Uncharacterized protein YpeP (ypeP), Bacillus subtilis

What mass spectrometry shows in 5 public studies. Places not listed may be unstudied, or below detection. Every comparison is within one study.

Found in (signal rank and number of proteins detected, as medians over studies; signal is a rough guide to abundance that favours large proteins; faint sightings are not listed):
• spores and germinating cells; no. 470 of 1500 (1 study)
• spores; no. 640 of 1300 (1 study)
• cultured cells; no. 1500 of 2200 (1 study)

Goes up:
• 20 h vs 8 h of biofilm growth [pellicle biofilm of Bacillus subtilis NCIB 3610]: 1.5-fold (n=3)
• 32 h vs 8 h of biofilm growth [pellicle biofilm of Bacillus subtilis NCIB 3610]: 1.8-fold (n=3)

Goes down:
• 3% ethanol (60 min) vs untreated, in rsbRA/rsbS stop-codon strain [Bacillus subtilis PY79 cells with stop codons in rsbRA and rsbS and deletion of other stressosome components]: quantified only in Stop untreated (n=3)